**Proteins of the cytoplasmic fraction of mouse embryonic fibroblasts (rows 1–331 of 1988)**

Primary embryonic fibroblasts from wild-type and AEP (legumain)-deficient mice were grown in stable-isotope labelling medium. Equal numbers of cells from the two genotypes were mixed and separated into cytoplasmic, membrane and nuclear fractions using a commercial fractionation kit. AEP is a lysosomal cysteine protease that cleaves after asparagine.

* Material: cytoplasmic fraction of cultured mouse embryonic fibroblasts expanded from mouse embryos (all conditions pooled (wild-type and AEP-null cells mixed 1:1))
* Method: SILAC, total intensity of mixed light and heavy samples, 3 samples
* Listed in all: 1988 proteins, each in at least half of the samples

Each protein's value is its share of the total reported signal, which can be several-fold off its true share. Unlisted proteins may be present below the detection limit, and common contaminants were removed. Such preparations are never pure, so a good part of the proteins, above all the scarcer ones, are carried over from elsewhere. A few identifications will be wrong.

| Rank | Gene | Accession | Abundance (%) | Annotated in |
| --- | --- | --- | --- | --- |
| 1 | Actg1 | P63260 | 12 | cytoplasm and cytoskeleton |
| 2 | Gapdh | P16858 | 3 | cytoplasm and cytosol |
| 3 | Eno1 | P17182 | 2.7 | cytoplasm and cell membrane |
| 4 | Hsp90ab1 | P11499 | 2.6 | cytoplasm and melanosome |
| 5 | Pkm | P52480 | 2.5 | cytoplasm and nucleus |
| 6 | Acta2 | P62737 | 2 | cytoplasm and cytoskeleton |
| 7 | Anxa1 | P10107 | 1.9 | nucleus and cytoplasm |
| 8 | Vcl | Q64727 | 1.7 | cell membrane and cell junction |
| 9 | Tuba1a/Tuba3a | P68369 | 1.6 | cytoplasm and cytoskeleton |
| 10 | Eef1a1 | P10126 | 1.4 | cytoplasm and nucleus |
| 11 | Hspa8 | P63017 | 1.4 | cytoplasm and melanosome |
| 12 | Actn1 | A1BN54 | 1.4 |  |
| 13 | Gsn | P13020 | 1.2 | cytoplasm and cytoskeleton |
| 14 | Anxa6 | F8WIT2 | 1.2 |  |
| 15 | Tubb4b | P68372 | 1.1 | cytoplasm and cytoskeleton |
| 16 | Ldha | P06151 | 1 | cytoplasm |
| 17 | Pgk1 | P09411 | 1 | cytoplasm and cytosol |
| 18 | Anxa5 | P48036 | 0.99 |  |
| 19 | Eef2 | P58252 | 0.98 | cytoplasm and nucleus |
| 20 | Tagln | P37804 | 0.96 | cytoplasm |
| 21 | Flna | Q8BTM8 | 0.95 | cytoplasm and cell cortex |
| 22 | Myh9 | Q8VDD5 | 0.89 | cytoplasm and cytoskeleton |
| 23 | Anxa2 | P07356 | 0.84 | secreted and extracellular space |
| 24 | Msn | P26041 | 0.79 | cell membrane and cytoplasm |
| 25 | Vcp | Q01853 | 0.77 | cytoplasm and cytosol |
| 26 | Hsp90aa1 | P07901 | 0.73 | nucleus and cytoplasm |
| 27 | Ppia | P17742 | 0.72 | cytoplasm and secreted |
| 28 | Tln1 | P26039 | 0.71 | cell projection and ruffle membrane |
| 29 | Fscn1 | Q61553 | 0.69 | cytoplasm and cytosol |
| 30 | Flnb | Q80X90 | 0.69 | cytoplasm and cell cortex |
| 31 | Cfl1 | P18760 | 0.66 | nucleus and cytoplasm |
| 32 | Wdr1 | O88342 | 0.65 | cytoplasm and cytoskeleton |
| 33 | Ywhaz | P63101 | 0.65 | cytoplasm and melanosome |
| 34 | Cap1 | P40124 | 0.65 | cell membrane |
| 35 | Uba1 | Q02053 | 0.64 | cytoplasm and mitochondrion |
| 36 | Prdx1 | P35700 | 0.58 | cytoplasm |
| 37 | Gm20390 | E9PZF0 | 0.57 |  |
| 38 | Tkt | P40142 | 0.56 |  |
| 39 | Pgam1 | Q9DBJ1 | 0.52 |  |
| 40 | Fasn | P19096 | 0.52 | cytoplasm and melanosome |
| 41 | Iqgap1 | Q9JKF1 | 0.52 | cell membrane and nucleus |
| 42 | Actn4 | P57780 | 0.5 | nucleus and cytoplasm |
| 43 | Pfn1 | P62962 | 0.5 | cytoplasm and cytoskeleton |
| 44 | Arhgdia | Q99PT1 | 0.49 | cytoplasm |
| 45 | Esd | Q9R0P3 | 0.48 | cytoplasm and cytoplasmic vesicle |
| 46 | Gpi | P06745 | 0.46 | cytoplasm and secreted |
| 47 | Gdi2 | Q61598 | 0.45 | cytoplasm and membrane |
| 48 | Tpm1 | F8WID5 | 0.43 |  |
| 49 | Tubb5 | P99024 | 0.41 | cytoplasm and cytoskeleton |
| 50 | Ahnak | E9Q616 | 0.4 |  |
| 51 | Tpi1 | P17751 | 0.39 | cytoplasm |
| 52 | Hspa4 | Q61316 | 0.39 | cytoplasm |
| 53 | Aldoa | P05064 | 0.39 | cytoplasm and myofibril |
| 54 | Dstn | Q9R0P5 | 0.39 |  |
| 55 | Dpysl3 | E9PWE8 | 0.35 |  |
| 56 | Ipo5 | Q8BKC5 | 0.35 | cytoplasm and nucleus |
| 57 | Eif4a1 | P60843 | 0.34 | cytoplasm and perinuclear region |
| 58 | Akap12 | Q9WTQ5 | 0.34 | cytoplasm and cytoskeleton |
| 59 | Cltc | Q68FD5 | 0.33 | cytoplasmic vesicle membrane and membrane |
| 60 | Pgd | Q9DCD0 | 0.33 | cytoplasm |
| 61 | Anxa3 | O35639 | 0.33 |  |
| 62 | Ywhae | P62259 | 0.31 | nucleus and cytoplasm |
| 63 | Txnrd1 | Q9JMH6 | 0.31 | cytoplasm |
| 64 | Clic1 | Q9Z1Q5 | 0.3 | nucleus and cytoplasm |
| 65 | Aars1 | Q8BGQ7 | 0.3 | cytoplasm and nucleus |
| 66 | Eef1g | Q9D8N0 | 0.3 |  |
| 67 | Phgdh | Q61753 | 0.29 |  |
| 68 | Rpsa | P14206 | 0.29 | cell membrane and cytoplasm |
| 69 | Prep | Q9QUR6 | 0.29 | cytoplasm |
| 70 | Atic | Q9CWJ9 | 0.27 | cytoplasm and cytosol |
| 71 | Gars1 | Q9CZD3 | 0.26 | cytoplasm and mitochondrion |
| 72 | Actb | P60710 | 0.26 | cytoplasm and cytoskeleton |
| 73 | Kpnb1 | P70168 | 0.24 | cytoplasm and nucleus |
| 74 | Rack1 | P68040 | 0.24 | cell membrane and cytoplasm |
| 75 | Hspb1 | P14602 | 0.23 | cytoplasm and nucleus |
| 76 | Gsto1 | O09131 | 0.23 | cytoplasm and cytosol |
| 77 | Lgals1 | P16045 | 0.23 | secreted and extracellular space |
| 78 | Ran | P62827 | 0.23 | nucleus and cytoplasm |
| 79 | Ywhag | P61982 | 0.21 | cytoplasm and cytosol |
| 80 | Serpinb6 | Q60854 | 0.2 | cytoplasm |
| 81 | Vim | P20152 | 0.2 | cytoplasm and cytoskeleton |
| 82 | Prdx2 | Q61171 | 0.19 | cytoplasm |
| 83 | Akr1a1 | Q9JII6 | 0.19 | cytoplasm and cytosol |
| 84 | Psat1 | Q99K85 | 0.19 |  |
| 85 | Asns | Q61024 | 0.18 |  |
| 86 | Eprs1 | Q8CGC7 | 0.18 | cytoplasm and cytosol |
| 87 | Prdx6 | O08709 | 0.17 | cytoplasm and lysosome |
| 88 | Capn2 | O08529 | 0.17 | cytoplasm and cell membrane |
| 89 | Pls3 | Q99K51 | 0.17 | cytoplasm |
| 90 | Pdcd6ip | Q9WU78 | 0.16 | cytoplasm and cytosol |
| 91 | Dpysl2 | O08553 | 0.16 | cytoplasm and cytosol |
| 92 | Ckb | Q04447 | 0.16 | cytoplasm and cytosol |
| 93 | Tars1 | Q9D0R2 | 0.15 | cytoplasm |
| 94 | Ugdh | O70475 | 0.15 |  |
| 95 | Dync1h1 | Q9JHU4 | 0.14 | cytoplasm and cytoskeleton |
| 96 | Tagln2 | Q9WVA4 | 0.14 |  |
| 97 | Ppp2r1a | Q76MZ3 | 0.14 | cytoplasm and nucleus |
| 98 | Nap1l1 | P28656 | 0.14 | nucleus and cytoplasm |
| 99 | Pdia3 | P27773 | 0.14 | endoplasmic reticulum and melanosome |
| 100 | Rps3 | P62908 | 0.14 | cytoplasm and nucleus |
| 101 | Ywhab | Q9CQV8 | 0.13 | cytoplasm and melanosome |
| 102 | Ywhaq | P68254 | 0.13 | cytoplasm |
| 103 | Me1 | P06801 | 0.13 | cytoplasm |
| 104 | Usp5 | P56399 | 0.12 | cytoplasm and stress granule |
| 105 | Hspa5 | P20029 | 0.12 | endoplasmic reticulum and melanosome |
| 106 | Map4 | P27546 | 0.12 | cytoplasm and cytoskeleton |
| 107 | Cand1 | Q6ZQ38 | 0.12 | cytoplasm and nucleus |
| 108 | Nedd4 | P46935 | 0.12 | cytoplasm and nucleus |
| 109 | Nqo1 | Q64669 | 0.12 | cytoplasm and cytosol |
| 110 | Tpm4 | Q6IRU2 | 0.12 | cytoplasm and cytoskeleton |
| 111 | P4hb | P09103 | 0.12 | endoplasmic reticulum and melanosome |
| 112 | Gstp1/Gstp2 | P19157 | 0.12 | cytoplasm and mitochondrion |
| 113 | Tpm2 | P58774 | 0.11 | cytoplasm and cytoskeleton |
| 114 | Dpp3 | Q99KK7 | 0.11 | cytoplasm and cytosol |
| 115 | Ahcy | P50247 | 0.11 | cytoplasm and melanosome |
| 116 | Psmd2 | Q8VDM4 | 0.11 |  |
| 117 | Hsp90b1 | P08113 | 0.11 | endoplasmic reticulum and sarcoplasmic reticulum lumen |
| 118 | Akr1b1 | P45376 | 0.11 | cytoplasm |
| 119 | Psmd11 | Q8BG32 | 0.11 |  |
| 120 | Lap3 | Q9CPY7 | 0.11 | cytoplasm |
| 121 | Rps27a/Ubc/Ubb/… | P62983 | 0.11 | cytoplasm and nucleus |
| 122 | Stip1 | Q60864 | 0.11 | cytoplasm and nucleus |
| 123 | Impdh2 | P24547 | 0.11 | cytoplasm and nucleus |
| 124 | Ipo7 | Q9EPL8 | 0.1 | cytoplasm and nucleus |
| 125 | Pebp1 | P70296 | 0.1 | cytoplasm |
| 126 | Ywhah | P68510 | 0.1 | cytoplasm |
| 127 | Ddb1 | Q3U1J4 | 0.1 | cytoplasm and nucleus |
| 128 | Mtap | Q9CQ65 | 0.099 | cytoplasm and nucleus |
| 129 | Capg | P24452 | 0.098 | nucleus and cytoplasm |
| 130 | Uba6 | Q8C7R4 | 0.098 |  |
| 131 | Cct8 | P42932 | 0.098 | cytoplasm and cytoskeleton |
| 132 | Cct2 | P80314 | 0.098 | cytoplasm |
| 133 | Dnpep | Q9Z2W0 | 0.098 | cytoplasm |
| 134 | Acly | Q91V92 | 0.096 | cytoplasm and cytosol |
| 135 | Rnh1 | Q91VI7 | 0.096 | cytoplasm and nucleus |
| 136 | Taldo1 | Q93092 | 0.095 | nucleus and cytoplasm |
| 137 | Sptan1 | P16546 | 0.095 | cytoplasm and cytoskeleton |
| 138 | Yars1 | Q91WQ3 | 0.094 | cytoplasm and nucleus |
| 139 | Nars1 | Q8BP47 | 0.092 | cytoplasm |
| 140 | Sars1 | P26638 | 0.091 | cytoplasm and nucleus |
| 141 | Sptbn1 | Q62261 | 0.091 | cytoplasm and cytoskeleton |
| 142 | Prdx4 | O08807 | 0.09 | cytoplasm and endoplasmic reticulum |
| 143 | Tubb6 | Q922F4 | 0.089 | cytoplasm and cytoskeleton |
| 144 | Mdh1 | P14152 | 0.088 | cytoplasm and cytosol |
| 145 | Copa | Q8CIE6 | 0.088 | cytoplasm and Golgi |
| 146 | S100a6 | P14069 | 0.088 | nucleus and cytoplasm |
| 147 | Gdi1 | P50396 | 0.088 | cytoplasm and Golgi |
| 148 | Zyx | Q62523 | 0.087 | cytoplasm and cytoskeleton |
| 149 | Srm | Q64674 | 0.087 |  |
| 150 | Tcp1 | P11983 | 0.085 | cytoplasm and cytosol |
| 151 | Arf1/Arf3 | P84078 | 0.084 | Golgi and synapse |
| 152 | Psmd1 | Q3TXS7 | 0.084 |  |
| 153 | Calr | P14211 | 0.083 | endoplasmic reticulum and cytoplasm |
| 154 | Arhgap1 | Q5FWK3 | 0.082 | cytoplasm |
| 155 | Psma7 | Q9Z2U0 | 0.082 | cytoplasm and nucleus |
| 156 | Plec | Q9QXS1 | 0.081 | cytoplasm and cytoskeleton |
| 157 | Iars1 | Q8BU30 | 0.081 | cytoplasm and cytosol |
| 158 | Pgm1 | Q9D0F9 | 0.081 | cytoplasm |
| 159 | Tubb2b | Q9CWF2 | 0.08 | cytoplasm and cytoskeleton |
| 160 | Rps3a | P97351 | 0.079 | cytoplasm and nucleus |
| 161 | Npepps | Q11011 | 0.079 | cytoplasm and cytosol |
| 162 | Rars1 | Q9D0I9 | 0.078 | cytoplasm and cytosol |
| 163 | Vars1 | Q9Z1Q9 | 0.078 |  |
| 164 | Cnn3 | Q9DAW9 | 0.078 |  |
| 165 | Eef1d | P57776 | 0.077 | nucleus |
| 166 | Myh10 | Q61879 | 0.077 | cell projection and lamellipodium |
| 167 | Fermt2 | Q8CIB5 | 0.077 | cytoplasm and cell cortex |
| 168 | Rhoc | Q62159 | 0.077 | cell membrane and cleavage furrow |
| 169 | Ddah1 | Q9CWS0 | 0.076 |  |
| 170 | Cars1 | Q9ER72 | 0.075 | cytoplasm |
| 171 | Psma1 | Q9R1P4 | 0.075 | cytoplasm and nucleus |
| 172 | Lta4h | P24527 | 0.075 | cytoplasm |
| 173 | Psma6 | Q9QUM9 | 0.075 | cytoplasm and nucleus |
| 174 | Rps8 | P62242 | 0.074 | cytoplasm and membrane |
| 175 | Cct3 | P80318 | 0.074 | cytoplasm |
| 176 | Eif3a | P23116 | 0.074 | cytoplasm and cytoskeleton |
| 177 | Gstm2 | P15626 | 0.073 | cytoplasm |
| 178 | Gart | Q64737 | 0.073 |  |
| 179 | Ass1 | P16460 | 0.072 | cytoplasm and cytosol |
| 180 | Sfn | O70456 | 0.072 | cytoplasm and nucleus |
| 181 | Ncl | P09405 | 0.072 | nucleus and nucleolus |
| 182 | Rps4x | P62702 | 0.071 | cytoplasm and nucleus |
| 183 | Fn1 | P11276 | 0.071 | secreted and extracellular space |
| 184 | Map1b | P14873 | 0.071 | cytoplasm and cytoskeleton |
| 185 | Serpinh1 | P19324 | 0.071 | endoplasmic reticulum |
| 186 | Lpp | Q8BFW7 | 0.071 | nucleus and cytoplasm |
| 187 | Got1 | P05201 | 0.071 | cytoplasm |
| 188 | Ugp2 | Q91ZJ5 | 0.07 | cytoplasm |
| 189 | Clic4 | Q9QYB1 | 0.07 | cytoplasm and cytoskeleton |
| 190 | Cct4 | P80315 | 0.07 | cytoplasm and melanosome |
| 191 | Tpt1 | P63028 | 0.069 | cytoplasm |
| 192 | Pdlim1 | O70400 | 0.069 | cytoplasm and cytoskeleton |
| 193 | Usp14 | Q9JMA1 | 0.069 | cytoplasm and cell membrane |
| 194 | Palld | Q9ET54 | 0.068 | cytoplasm and cytoskeleton |
| 195 | Hdlbp | Q8VDJ3 | 0.068 | cytoplasm and nucleus |
| 196 | Adh5 | P28474 | 0.068 | cytoplasm |
| 197 | Pnp | P23492 | 0.068 | cytoplasm |
| 198 | Pygb | Q8CI94 | 0.067 |  |
| 199 | Lars1 | Q8BMJ2 | 0.066 | cytoplasm |
| 200 | Anxa7 | Q07076 | 0.066 |  |
| 201 | Park7 | Q99LX0 | 0.066 | cell membrane and cytoplasm |
| 202 | Prdx5 | P99029 | 0.066 | mitochondrion and cytoplasm |
| 203 | Sec31a | Q3UPL0 | 0.065 | cytoplasm and cytoplasmic vesicle |
| 204 | Cndp2 | Q9D1A2 | 0.065 | cytoplasm |
| 205 | Capzb | P47757 | 0.064 | cytoplasm and cytoskeleton |
| 206 | G6pdx | Q00612 | 0.064 | cytoplasm and cytosol |
| 207 | Psmd12 | Q9D8W5 | 0.063 |  |
| 208 | Otub1 | Q7TQI3 | 0.063 | cytoplasm |
| 209 | Capza1 | P47753 | 0.063 | cytoplasm and cytoskeleton |
| 210 | Pafah1b1 | P63005 | 0.062 | cytoplasm and cytoskeleton |
| 211 | Snd1 | Q78PY7 | 0.062 | cytoplasm and nucleus |
| 212 | Cse1l | Q9ERK4 | 0.062 | cytoplasm and nucleus |
| 213 | Arhgdib | Q61599 | 0.061 | cytoplasm and cytosol |
| 214 | Pabpc1 | P29341 | 0.061 | cytoplasm and stress granule |
| 215 | Rps7 | P62082 | 0.06 | cytoplasm and cytoskeleton |
| 216 | Hars1 | Q61035 | 0.06 | cytoplasm |
| 217 | Capns1 | O88456 | 0.06 | cytoplasm and cell membrane |
| 218 | Tpp2 | Q64514 | 0.06 | cytoplasm and nucleus |
| 219 | Copg1 | Q9QZE5 | 0.06 | cytoplasm and cytosol |
| 220 | Cct5 | P80316 | 0.06 | cytoplasm and cytoskeleton |
| 221 | Psmc2 | P46471 | 0.059 | cytoplasm |
| 222 | Cct7 | P80313 | 0.059 | cytoplasm |
| 223 | Psmb1 | O09061 | 0.059 | cytoplasm and nucleus |
| 224 | Naca | P70670 | 0.058 | cytoplasm and nucleus |
| 225 | Fhl1 | P97447 | 0.058 | cytoplasm and nucleus |
| 226 | Rplp0 | P14869 | 0.058 | nucleus and cytoplasm |
| 227 | Ppid | Q9CR16 | 0.058 | cytoplasm and nucleus |
| 228 | Niban2 | Q8R1F1 | 0.057 | cytoplasm and cytosol |
| 229 | Rps5 | P97461 | 0.057 | cytoplasm and nucleus |
| 230 | Cavin1 | O54724 | 0.057 | membrane and caveola |
| 231 | Pgls | Q9CQ60 | 0.056 | cytoplasm |
| 232 | Glrx3 | Q9CQM9 | 0.056 | cytoplasm and cytosol |
| 233 | Rps18 | P62270 | 0.056 | cytoplasm |
| 234 | Rac1/Rac3 | P63001 | 0.055 | cell membrane and melanosome |
| 235 | Psma5 | Q9Z2U1 | 0.055 | cytoplasm and nucleus |
| 236 | Psmc3 | O88685 | 0.055 | cytoplasm and nucleus |
| 237 | Psmd3 | P14685 | 0.055 |  |
| 238 | Eif2s3x | Q9Z0N1 | 0.055 | cytoplasm and cytosol |
| 239 | Txnl1 | Q8CDN6 | 0.055 | cytoplasm and nucleus |
| 240 | Cnn2 | Q08093 | 0.054 |  |
| 241 | Psmc1 | P62192 | 0.054 | cytoplasm and nucleus |
| 242 | Fkbp4 | P30416 | 0.054 | cytoplasm and cytosol |
| 243 | Pak2 | Q8CIN4 | 0.054 | cytoplasm and nucleus |
| 244 | Nans | Q99J77 | 0.054 | cytoplasm |
| 245 | Idh1 | O88844 | 0.053 | cytoplasm and cytosol |
| 246 | Aprt | P08030 | 0.053 | cytoplasm |
| 247 | Eif5a | P63242 | 0.053 | cytoplasm and nucleus |
| 248 | Copb2 | O55029 | 0.052 | cytoplasm and cytosol |
| 249 | Rps2 | P25444 | 0.052 | cytoplasm and nucleus |
| 250 | Ola1 | Q9CZ30 | 0.052 | cytoplasm and nucleus |
| 251 | Psma4 | Q9R1P0 | 0.052 | cytoplasm and nucleus |
| 252 | Aacs | Q9D2R0 | 0.052 | cytoplasm and cytosol |
| 253 | Anxa4 | P97429 | 0.052 | zymogen granule membrane |
| 254 | Actr3 | Q99JY9 | 0.051 | cytoplasm and cytoskeleton |
| 255 | Cad | B2RQC6 | 0.051 | cytoplasm and nucleus |
| 256 | Sec23a | Q01405 | 0.051 | cytoplasmic vesicle and copii-coated vesicle membrane |
| 257 | Xpnpep1 | Q6P1B1 | 0.051 | cytoplasm and cytosol |
| 258 | Rps19 | Q9CZX8 | 0.05 | cytoplasm and nucleus |
| 259 | Psmb5 | O55234 | 0.05 | cytoplasm and nucleus |
| 260 | Hsph1 | Q61699 | 0.05 | cytoplasm and nucleus |
| 261 | Tuba1b | P05213 | 0.05 | cytoplasm and cytoskeleton |
| 262 | Pfas | Q5SUR0 | 0.05 | cytoplasm |
| 263 | Ttll12 | Q3UDE2 | 0.05 | cytoplasm and midbody |
| 264 | Cdc42 | P60766 | 0.05 | cell membrane and midbody |
| 265 | Rps14 | P62264 | 0.05 | cytoplasm and nucleus |
| 266 | Eif3b | Q8JZQ9 | 0.05 | cytoplasm and stress granule |
| 267 | Ak1 | Q9R0Y5 | 0.049 | cytoplasm |
| 268 | Ranbp1 | P34022 | 0.049 |  |
| 269 | Kars1 | Q99MN1 | 0.049 | cytoplasm and cytosol |
| 270 | Psmc5 | P62196 | 0.049 | cytoplasm and nucleus |
| 271 | Twf1 | Q91YR1 | 0.049 | cytoplasm and cytoskeleton |
| 272 | Psma2 | P49722 | 0.048 | cytoplasm and nucleus |
| 273 | Cct6a | P80317 | 0.048 | cytoplasm |
| 274 | Ppp1ca | P62137 | 0.048 | cytoplasm and nucleus |
| 275 | Eif2s1 | Q6ZWX6 | 0.048 | cytoplasm and stress granule |
| 276 | Thop1 | Q8C1A5 | 0.048 | cytoplasm |
| 277 | Rnpep | Q8VCT3 | 0.048 | secreted |
| 278 | Ppp2cb | P62715 | 0.048 | cytoplasm and nucleus |
| 279 | Pitpna | P53810 | 0.048 | cytoplasm and nucleus |
| 280 | Cfl2 | P45591 | 0.047 | nucleus and cytoplasm |
| 281 | Tpm3 | P21107 | 0.047 | cytoplasm and cytoskeleton |
| 282 | Pdlim5 | Q8CI51 | 0.046 | postsynaptic density and presynapse |
| 283 | Rps17 | P63276 | 0.046 | cytoplasm and nucleus |
| 284 | St13 | Q99L47 | 0.046 | cytoplasm |
| 285 | Rps16 | P14131 | 0.046 | cytoplasm and nucleus |
| 286 | Fabp5 | Q05816 | 0.045 | cytoplasm and nucleus |
| 287 | Apeh | Q8R146 | 0.045 | cytoplasm |
| 288 | Eef1b | O70251 | 0.045 |  |
| 289 | Rpl5 | P47962 | 0.045 | cytoplasm and nucleus |
| 290 | Psmc4 | P54775 | 0.045 | cytoplasm and nucleus |
| 291 | Psmd6 | Q99JI4 | 0.044 |  |
| 292 | Pa2g4 | P50580 | 0.044 | cytoplasm and nucleus |
| 293 | Rap1gds1 | E9Q912 | 0.044 | cytoplasm and cytosol |
| 294 | Paics | Q9DCL9 | 0.044 |  |
| 295 | Gfpt1 | P47856 | 0.043 |  |
| 296 | Hprt1 | P00493 | 0.043 | cytoplasm |
| 297 | Fdps | Q920E5 | 0.043 | cytoplasm |
| 298 | Acot7 | Q91V12 | 0.043 | cytoplasm and cytosol |
| 299 | Cpne1 | Q8C166 | 0.043 | nucleus and cytoplasm |
| 300 | Adk | P55264 | 0.043 | nucleus and cytoplasm |
| 301 | Mvp | Q9EQK5 | 0.042 | cytoplasm and nucleus |
| 302 | Psma3 | O70435 | 0.042 | cytoplasm and nucleus |
| 303 | Psmd5 | Q8BJY1 | 0.042 |  |
| 304 | Ahnak2 | F7DBB3 | 0.042 |  |
| 305 | Fam114a1 | Q9D281 | 0.041 | cytoplasm |
| 306 | Psmc6 | P62334 | 0.041 | cytoplasm and nucleus |
| 307 | Gpx1 | P11352 | 0.041 | cytoplasm and mitochondrion |
| 308 | Arf4 | P61750 | 0.041 | Golgi and membrane |
| 309 | Nudc | O35685 | 0.041 | cytoplasm and cytoskeleton |
| 310 | S100a11 | P50543 | 0.041 | cytoplasm and nucleus |
| 311 | Aldh7a1 | Q9DBF1 | 0.04 | cytoplasm and cytosol |
| 312 | Gmps | Q3THK7 | 0.04 | cytoplasm and cytosol |
| 313 | Mapk1 | P63085 | 0.04 | cytoplasm and cytoskeleton |
| 314 | Pla2g4a | P47713 | 0.04 | cytoplasm and Golgi |
| 315 | Rps11 | P62281 | 0.04 | cytoplasm and nucleus |
| 316 | Ipo9 | Q91YE6 | 0.04 | cytoplasm and nucleus |
| 317 | Adss2 | P46664 | 0.039 | cytoplasm and mitochondrion |
| 318 | Dars1 | Q922B2 | 0.039 | cytoplasm |
| 319 | Ppa1 | Q9D819 | 0.039 | cytoplasm |
| 320 | Copb1 | Q9JIF7 | 0.038 | cytoplasm and Golgi |
| 321 | Akr1b8 | P45377 | 0.038 | cytoplasm |
| 322 | Capza2 | P47754 | 0.038 |  |
| 323 | Bax | Q07813 | 0.037 | mitochondrion and cytoplasm |
| 324 | Btf3 | Q64152 | 0.037 | cytoplasm and nucleus |
| 325 | Prmt1 | Q9JIF0 | 0.037 | nucleus and nucleoplasm |
| 326 | Rpl10a | P53026 | 0.037 | cytoplasm |
| 327 | Rps9 | Q6ZWN5 | 0.037 | cytoplasm and nucleus |
| 328 | Mapre1 | Q61166 | 0.037 | cytoplasm and cytoskeleton |
| 329 | Hnrnpk | P61979 | 0.037 | cytoplasm and nucleus |
| 330 | Eif3c | Q8R1B4 | 0.036 | cytoplasm |
| 331 | Impa1 | O55023 | 0.036 | cytoplasm |

The most abundant proteins are cytoskeletal actin, tubulin and actin-binding proteins alongside glycolytic enzymes (Gapdh, Eno1, Pkm, Ldha, Pgk1) and chaperones. Smooth-muscle actin (Acta2) and transgelin (Tagln) rank high, a feature of cultured fibroblasts with myofibroblast-like traits.